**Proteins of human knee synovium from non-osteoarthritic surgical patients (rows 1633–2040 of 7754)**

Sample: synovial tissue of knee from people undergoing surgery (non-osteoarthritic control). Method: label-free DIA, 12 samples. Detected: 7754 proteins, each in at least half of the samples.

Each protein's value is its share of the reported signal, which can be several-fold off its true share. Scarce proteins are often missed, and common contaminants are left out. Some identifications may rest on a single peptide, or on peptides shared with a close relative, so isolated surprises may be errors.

CPN2 [P22792]: 88 ppm; PPCS [Q9HAB8]: 88 ppm; TMEM167B [Q9NRX6]: 88 ppm; ACOT2 [P49753]: 87 ppm; SH3GLB1 [Q9Y371]: 87 ppm; MYOM2 [P54296]: 87 ppm; HRAS [P01112]: 87 ppm; PCK2 [Q16822]: 87 ppm; ABCA8 [O94911]: 87 ppm; FTSJ1 [Q9UET6]: 87 ppm; FBL [P22087]: 87 ppm; CHMP5 [Q9NZZ3]: 87 ppm; DPP7 [Q9UHL4]: 87 ppm; DDX3X [O00571]: 87 ppm; BPNT1 [O95861]: 87 ppm; IFITM2 [Q01629]: 87 ppm; CLIC5 [Q9NZA1]: 86 ppm; IGLV9-49 [A0A0B4J1Y8]: 86 ppm; ATP6V1B2 [P21281]: 86 ppm; ALDH16A1 [Q8IZ83]: 86 ppm; TST [Q16762]: 86 ppm.
DPM1 [O60762]: 86 ppm; RAC3 [P60763]: 86 ppm; CSRP2 [Q16527]: 86 ppm; EPRS1 [P07814]: 86 ppm; TOR1AIP1 [Q5JTV8]: 86 ppm; FLOT2 [Q14254]: 86 ppm; NUP93 [Q8N1F7]: 86 ppm; PDLIM1 [O00151]: 86 ppm; RPA1 [P27694]: 86 ppm; PFDN2 [Q9UHV9]: 85 ppm; TXNDC12 [O95881]: 85 ppm; DAZAP1 [Q96EP5]: 85 ppm; SNX5 [Q9Y5X3]: 85 ppm; PSMB9 [P28065]: 85 ppm; EIF3K [Q9UBQ5]: 85 ppm; RRAS2 [P62070]: 85 ppm; PEPD [P12955]: 85 ppm; CD276 [Q5ZPR3]: 85 ppm; GBP1 [P32455]: 85 ppm; RRAS [P10301]: 85 ppm; PCCB [P05166]: 85 ppm.
SEC31A [O94979]: 85 ppm; ARPC5L [Q9BPX5]: 85 ppm; IST1 [P53990]: 85 ppm; USP14 [P54578]: 85 ppm; SNRPA [P09012]: 84 ppm; GOT1 [P17174]: 84 ppm; AP3B1 [O00203]: 84 ppm; MAGOHB [Q96A72]: 84 ppm; NCAM1 [P13591]: 84 ppm; COMT [P21964]: 84 ppm; FCER1G [P30273]: 84 ppm; MINPP1 [Q9UNW1]: 84 ppm; WDFY1 [Q8IWB7]: 84 ppm; SAR1B [Q9Y6B6]: 84 ppm; NRP1 [O14786]: 84 ppm; RNF170 [Q96K19]: 84 ppm; PALLD [Q8WX93]: 84 ppm; GHITM [Q9H3K2]: 84 ppm; PC [P11498]: 83 ppm; TSPAN4 [O14817]: 83 ppm; IGLV5-45 [A0A087WSX0]: 83 ppm.
SNX18 [Q96RF0]: 83 ppm; DDA1 [Q9BW61]: 83 ppm; C11orf54 [Q9H0W9]: 83 ppm; RER1 [O15258]: 83 ppm; MECP2 [P51608]: 83 ppm; GNG2 [P59768]: 83 ppm; SERPINB9 [P50453]: 83 ppm; PDLIM5 [Q96HC4]: 83 ppm; HDGF [P51858]: 83 ppm; MOGS [Q13724]: 83 ppm; PPL [O60437]: 82 ppm; APBB1IP [Q7Z5R6]: 82 ppm; EIF3G [O75821]: 82 ppm; CCS [O14618]: 82 ppm; ACYP2 [P14621]: 82 ppm; DUSP3 [P51452]: 82 ppm; GBA1 [P04062]: 82 ppm; ERLIN1 [O75477]: 82 ppm; PDAP1 [Q13442]: 82 ppm; PIN1 [Q13526]: 82 ppm; KDELR1 [P24390]: 82 ppm.
PDIA5 [Q14554]: 82 ppm; SRP72 [O76094]: 82 ppm; MYH4 [Q9Y623]: 82 ppm; NDUFB6 [O95139]: 82 ppm; RAB5A [P20339]: 81 ppm; CMAS [Q8NFW8]: 81 ppm; LRRC17 [Q8N6Y2]: 81 ppm; ADRM1 [Q16186]: 81 ppm; CHID1 [Q9BWS9]: 81 ppm; P2RX7 [Q99572]: 81 ppm; LSM7 [Q9UK45]: 81 ppm; HMOX2 [P30519]: 81 ppm; SMC3 [Q9UQE7]: 81 ppm; P4HA1 [P13674]: 81 ppm; MCOLN1 [Q9GZU1]: 81 ppm; MAT2A [P31153]: 81 ppm; VPS26B [Q4G0F5]: 81 ppm; RAB13 [P51153]: 81 ppm; CPB2 [Q96IY4]: 81 ppm; DERA [Q9Y315]: 81 ppm; DDX19B [Q9UMR2]: 81 ppm.
VWA1 [Q6PCB0]: 81 ppm; FAM136A [Q96C01]: 80 ppm; RPS29 [P62273]: 80 ppm; ITIH5 [Q86UX2]: 80 ppm; RENBP [P51606]: 80 ppm; RO60 [P10155]: 80 ppm; LIMA1 [Q9UHB6]: 80 ppm; SUB1 [P53999]: 80 ppm; CD81 [P60033]: 80 ppm; MMP14 [P50281]: 80 ppm; FBP2 [O00757]: 80 ppm; NDUFA6 [P56556]: 80 ppm; MYO1B [O43795]: 80 ppm; PPM1F [P49593]: 80 ppm; ANP32E [Q9BTT0]: 80 ppm; FUCA1 [P04066]: 80 ppm; EIF5 [P55010]: 79 ppm; CCDC93 [Q567U6]: 79 ppm; DNAJB11 [Q9UBS4]: 79 ppm; CD53 [P19397]: 79 ppm; CHD1 [O14646]: 79 ppm.
BOK [Q9UMX3]: 79 ppm; NAXE [Q8NCW5]: 79 ppm; ARIH1 [Q9Y4X5]: 79 ppm; CMBL [Q96DG6]: 79 ppm; UNC93B1 [Q9H1C4]: 79 ppm; CORO7 [P57737]: 79 ppm; ATP6AP1 [Q15904]: 79 ppm; RABGGTA [Q92696]: 78 ppm; DEK [P35659]: 78 ppm; TMX4 [Q9H1E5]: 78 ppm; FMNL1 [O95466]: 78 ppm; WASH3P/WASH2P [C4AMC7]: 78 ppm; PROS1 [P07225]: 78 ppm; VAMP8 [Q9BV40]: 78 ppm; RETSAT [Q6NUM9]: 78 ppm; APPL1 [Q9UKG1]: 78 ppm; DCXR [Q7Z4W1]: 78 ppm; PLAT [P00750]: 78 ppm; TAPBP [O15533]: 78 ppm; HBZ [P02008]: 78 ppm; HACD2 [Q6Y1H2]: 78 ppm.
UFL1 [O94874]: 78 ppm; CPSF6 [Q16630]: 78 ppm; RHOB [P62745]: 78 ppm; FAM114A1 [Q8IWE2]: 78 ppm; DUS2 [Q9NX74]: 78 ppm; GSTM5 [P46439]: 78 ppm; SORBS2 [O94875]: 77 ppm; PUM2 [Q8TB72]: 77 ppm; PSPC1 [Q8WXF1]: 77 ppm; VPS45 [Q9NRW7]: 77 ppm; FGFBP2 [Q9BYJ0]: 77 ppm; BAX [Q07812]: 77 ppm; MAP2K2 [P36507]: 77 ppm; ZMAT2 [Q96NC0]: 77 ppm; CARD19 [Q96LW7]: 77 ppm; LPP [Q93052]: 77 ppm; MTDH [Q86UE4]: 77 ppm; PLGRKT [Q9HBL7]: 77 ppm; SNX27 [Q96L92]: 77 ppm; UBE2K [P61086]: 77 ppm; SRP19 [P09132]: 76 ppm.
RGS6 [P49758]: 76 ppm; NUMA1 [Q14980]: 76 ppm; NOP56 [O00567]: 76 ppm; TSNAX [Q99598]: 76 ppm; IGHV2-26 [A0A0B4J1V2]: 76 ppm; ANO6 [Q4KMQ2]: 76 ppm; NDUFC2 [O95298]: 76 ppm; DTD1 [Q8TEA8]: 76 ppm; PSMC3 [P17980]: 76 ppm; SLIRP [Q9GZT3]: 76 ppm; GSTK1 [Q9Y2Q3]: 75 ppm; UBXN2A [P68543]: 75 ppm; KHDRBS1 [Q07666]: 75 ppm; SLC16A2 [P36021]: 75 ppm; ALDH1L2 [Q3SY69]: 75 ppm; OXSR1 [O95747]: 75 ppm; RAB23 [Q9ULC3]: 75 ppm; CST3 [P01034]: 75 ppm; NECAP2 [Q9NVZ3]: 75 ppm; PALM [O75781]: 75 ppm; REXO2 [Q9Y3B8]: 75 ppm.
GLB1 [P16278]: 75 ppm; PPP2R3A [Q06190]: 74 ppm; DAB2 [P98082]: 74 ppm; CTSL [P07711]: 74 ppm; ALDH1L1 [O75891]: 74 ppm; COPS6 [Q7L5N1]: 74 ppm; LMCD1 [Q9NZU5]: 74 ppm; PMM2 [O15305]: 74 ppm; CARHSP1 [Q9Y2V2]: 73 ppm; VAMP5 [O95183]: 73 ppm; SNF8 [Q96H20]: 73 ppm; ANKFY1 [Q9P2R3]: 73 ppm; NFIX [Q14938]: 73 ppm; TMX1 [Q9H3N1]: 73 ppm; PTMS [P20962]: 73 ppm; MPST [P25325]: 73 ppm; NDUFB3 [O43676]: 73 ppm; MMRN2 [Q9H8L6]: 73 ppm; NIT1 [Q86X76]: 73 ppm; PGM3 [O95394]: 73 ppm; MYOT [Q9UBF9]: 73 ppm.
UROD [P06132]: 73 ppm; RP2 [O75695]: 73 ppm; COPS3 [Q9UNS2]: 73 ppm; PYCARD [Q9ULZ3]: 73 ppm; CSE1L [P55060]: 73 ppm; MTCH1 [Q9NZJ7]: 72 ppm; BPGM [P07738]: 72 ppm; PUF60 [Q9UHX1]: 72 ppm; TMBIM1 [Q969X1]: 72 ppm; ARL1 [P40616]: 72 ppm; INPP1 [P49441]: 72 ppm; GSS [P48637]: 72 ppm; PDCD4 [Q53EL6]: 72 ppm; PTPN6 [P29350]: 72 ppm; RPL37A [P61513]: 72 ppm; SPTB [P11277]: 72 ppm; GSTM1 [P09488]: 72 ppm; EIF4G2 [P78344]: 72 ppm; CUTC [Q9NTM9]: 72 ppm; VAPB [O95292]: 72 ppm; C1QTNF5 [Q9BXJ0]: 72 ppm.
HEBP2 [Q9Y5Z4]: 72 ppm; PSMD14 [O00487]: 71 ppm; NPM3 [O75607]: 71 ppm; CEP192 [Q8TEP8]: 71 ppm; ETFDH [Q16134]: 71 ppm; PIP4K2A [P48426]: 71 ppm; SCRN1 [Q12765]: 71 ppm; SETD7 [Q8WTS6]: 71 ppm; LGMN [Q99538]: 71 ppm; DCLK1 [O15075]: 71 ppm; IDH3B [O43837]: 71 ppm; SUCLA2 [Q9P2R7]: 71 ppm; NAE1 [Q13564]: 71 ppm; LTBP4 [Q8N2S1]: 71 ppm; TMEM65 [Q6PI78]: 70 ppm; EIF4G1 [Q04637]: 70 ppm; LRRC15 [Q8TF66]: 70 ppm; ADSL [P30566]: 70 ppm; COPZ1 [P61923]: 70 ppm; SEH1L [Q96EE3]: 70 ppm; GPD1L [Q8N335]: 70 ppm.
STX4 [Q12846]: 70 ppm; CSPG4 [Q6UVK1]: 70 ppm; RAP2B [P61225]: 70 ppm; ACKR3 [P25106]: 70 ppm; NDUFS4 [O43181]: 70 ppm; PPBP [P02775]: 70 ppm; TMPPE [Q6ZT21]: 70 ppm; BTNL9 [Q6UXG8]: 70 ppm; SKIC8 [Q9GZS3]: 70 ppm; RPRD1B [Q9NQG5]: 70 ppm; LRRC25 [Q8N386]: 70 ppm; LEMD2 [Q8NC56]: 69 ppm; APEH [P13798]: 69 ppm; PLPBP [O94903]: 69 ppm; HNRNPUL1 [Q9BUJ2]: 69 ppm; GMFG [O60234]: 69 ppm; DNAJA2 [O60884]: 69 ppm; PML [P29590]: 69 ppm; EIF1AX [P47813]: 69 ppm; IGFALS [P35858]: 69 ppm; BET1 [O15155]: 69 ppm.
LARS1 [Q9P2J5]: 69 ppm; NAPRT [Q6XQN6]: 69 ppm; PTGR2 [Q8N8N7]: 69 ppm; COPS4 [Q9BT78]: 69 ppm; GIMAP4 [Q9NUV9]: 69 ppm; SUSD2 [Q9UGT4]: 69 ppm; SLC66A3 [Q8N755]: 69 ppm; SELENOP [P49908]: 69 ppm; MLEC [Q14165]: 69 ppm; KYNU [Q16719]: 69 ppm; AGK [Q53H12]: 69 ppm; LYN [P07948]: 68 ppm; AP3S1 [Q92572]: 68 ppm; ENAH [Q8N8S7]: 68 ppm; EIF3C [Q99613]: 68 ppm; CACNA2D1 [P54289]: 68 ppm; DBNL [Q9UJU6]: 68 ppm; PRKAG1 [P54619]: 68 ppm; CRK [P46108]: 68 ppm; CMTM6 [Q9NX76]: 68 ppm; ANXA3 [P12429]: 68 ppm.
CHI3L1 [P36222]: 68 ppm; ACP2 [P11117]: 68 ppm; PPP2R5B [Q15173]: 68 ppm; CD82 [P27701]: 67 ppm; NDUFA8 [P51970]: 67 ppm; PDGFRL [Q15198]: 67 ppm; NDUFS7 [O75251]: 67 ppm; COL4A1 [P02462]: 67 ppm; MATR3 [P43243]: 67 ppm; IGKV1D-16 [P01601]: 67 ppm; CZIB [Q9NWV4]: 67 ppm; FN3KRP [Q9HA64]: 67 ppm; CBFB [Q13951]: 67 ppm; ACP5 [P13686]: 67 ppm; SLC25A10 [Q9UBX3]: 67 ppm; SF3B3 [Q15393]: 66 ppm; ATG3 [Q9NT62]: 66 ppm; ITGB5 [P18084]: 66 ppm; YBX3 [P16989]: 66 ppm; GCA [P28676]: 66 ppm; ATP2A1 [O14983]: 66 ppm.
CHMP6 [Q96FZ7]: 66 ppm; TMOD2 [Q9NZR1]: 66 ppm; LSM4 [Q9Y4Z0]: 66 ppm; SYNE3 [Q6ZMZ3]: 66 ppm; FKBP2 [P26885]: 66 ppm; KLC1 [Q07866]: 66 ppm; CARS1 [P49589]: 66 ppm; TRIM25 [Q14258]: 66 ppm; PARP1 [P09874]: 66 ppm; IQGAP2 [Q13576]: 66 ppm; EBP [Q15125]: 66 ppm; CYSTM1 [Q9H1C7]: 66 ppm; NCLN [Q969V3]: 66 ppm; ERGIC2 [Q96RQ1]: 66 ppm; H1-1 [Q02539]: 66 ppm; NEK7 [Q8TDX7]: 66 ppm; FKBP5 [Q13451]: 66 ppm; CORO2B [Q9UQ03]: 66 ppm; CTNNB1 [P35222]: 66 ppm; FARSB [Q9NSD9]: 66 ppm; TEX261 [Q6UWH6]: 66 ppm.
SLC43A2 [Q8N370]: 66 ppm; NFAM1 [Q8NET5]: 66 ppm; ADIPOQ [Q15848]: 65 ppm; NDUFS2 [O75306]: 65 ppm; NDUFV2 [P19404]: 65 ppm; MXRA5 [Q9NR99]: 65 ppm; FTH1 [P02794]: 65 ppm; VASP [P50552]: 65 ppm; NFIA [Q12857]: 65 ppm; MARCO [Q9UEW3]: 65 ppm; CAST [P20810]: 65 ppm; C5AR1 [P21730]: 65 ppm; RAB5B [P61020]: 65 ppm; COL6A6 [A6NMZ7]: 65 ppm; SLC37A2 [Q8TED4]: 65 ppm; SCO1 [O75880]: 65 ppm; SFRP4 [Q6FHJ7]: 65 ppm; TMOD1 [P28289]: 65 ppm; RPLP2 [P05387]: 65 ppm; PDPR [Q8NCN5]: 64 ppm; NRAS [P01111]: 64 ppm.
TOMM20 [Q15388]: 64 ppm; NUDT5 [Q9UKK9]: 64 ppm; LSM2 [Q9Y333]: 64 ppm; CHMP1A [Q9HD42]: 64 ppm; MTURN [Q8N3F0]: 64 ppm; NDUFB9 [Q9Y6M9]: 64 ppm; ACAD9 [Q9H845]: 64 ppm; HINT2 [Q9BX68]: 64 ppm; CHRAC1 [Q9NRG0]: 64 ppm; CYP1B1 [Q16678]: 64 ppm; DCTN4 [Q9UJW0]: 64 ppm; ECM1 [Q16610]: 64 ppm; NMT1 [P30419]: 64 ppm; IDH3G [P51553]: 64 ppm; CCDC22 [O60826]: 64 ppm; SDC4 [P31431]: 64 ppm; ATOX1 [O00244]: 64 ppm; APOL2 [Q9BQE5]: 64 ppm; HMOX1 [P09601]: 64 ppm; DPYD [Q12882]: 63 ppm; PDLIM3 [Q53GG5]: 63 ppm.
DENR [O43583]: 63 ppm; PLP1 [P60201]: 63 ppm; ATG7 [O95352]: 63 ppm; FAM3C [Q92520]: 63 ppm; PLCD1 [P51178]: 63 ppm; UBA2 [Q9UBT2]: 63 ppm; COASY [Q13057]: 63 ppm; ENY2 [Q9NPA8]: 63 ppm; CHCHD3 [Q9NX63]: 63 ppm; RFTN1 [Q14699]: 63 ppm; MT-CO1 [P00395]: 63 ppm; RBBP7 [Q16576]: 63 ppm; FUCA2 [Q9BTY2]: 63 ppm; EMD [P50402]: 63 ppm; LSS [P48449]: 63 ppm; CCDC80 [Q76M96]: 63 ppm; ELMO1 [Q92556]: 63 ppm; KARS1 [Q15046]: 63 ppm; RANBP3 [Q9H6Z4]: 62 ppm; MOB4 [Q9Y3A3]: 62 ppm; ANK2 [Q01484]: 62 ppm.
SIGMAR1 [Q99720]: 62 ppm; COA3 [Q9Y2R0]: 62 ppm; ALOX5 [P09917]: 62 ppm; BIN1 [O00499]: 62 ppm; SNX12 [Q9UMY4]: 62 ppm; GUSB [P08236]: 62 ppm; APOC3 [P02656]: 62 ppm; UBA5 [Q9GZZ9]: 62 ppm; SERPINE2 [P07093]: 62 ppm.